## Serum metabolite changes with Plasmodium falciparum infection in children in Burkina Faso, positive-ion reversed-phase LC-MS

Serum from the same cohort of 5- to 12-year-old children in Burkina Faso was compared between an uninfected baseline visit and a later visit with blood-stage Plasmodium falciparum infection. Malaria parasites multiply inside red blood cells and consume host nutrients, and the infection also triggers host inflammatory and metabolic responses. The comparison uses the positive-ion reversed-phase method of an untargeted metabolomics platform.

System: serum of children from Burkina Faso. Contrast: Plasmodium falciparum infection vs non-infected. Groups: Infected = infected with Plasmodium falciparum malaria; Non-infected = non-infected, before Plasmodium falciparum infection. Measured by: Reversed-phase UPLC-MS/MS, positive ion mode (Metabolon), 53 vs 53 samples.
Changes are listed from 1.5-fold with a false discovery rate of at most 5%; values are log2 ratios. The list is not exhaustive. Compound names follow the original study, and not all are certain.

Of 234 compounds compared, none was higher and 1 lower in “Infected” than in “Non-infected”.

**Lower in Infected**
Isocitric acid: -0.6, 48/53 agree, q=2e-05.

Isocitric acid, an intermediate of the citric acid cycle, was lower during infection, by about 1.5-fold.